**egh Beta-1,4-mannosyltransferase egh, Drosophila melanogaster**

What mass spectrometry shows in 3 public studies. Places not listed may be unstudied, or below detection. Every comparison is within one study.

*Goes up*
• Lsp2 knockdown vs control — Drosophila melanogaster prepupae — 1.5x (n=6)

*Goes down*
• P. entomophila infection (16 h) vs uninfected — dissected guts of adult male Drosophila melanogaster — quantified only in male uninfected (n=5)
• POLγ exonuclease-deficient mtDNA mutator vs tamas wild-type control — whole third instar Drosophila melanogaster larvae — 2x (n=4)